Aldh2, Aldedh domain-containing protein in Cavia porcellus

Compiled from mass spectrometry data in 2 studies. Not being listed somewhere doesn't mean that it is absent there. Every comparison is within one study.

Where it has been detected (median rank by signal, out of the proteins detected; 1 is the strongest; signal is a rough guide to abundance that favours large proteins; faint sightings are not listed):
cochlea [rank 85 of 1300 (1 study)]
sclera [rank 230 of 6100 (1 study)]
choroid [rank 320 of 6700 (1 study)]
retina [rank 1600 of 6600 (1 study)]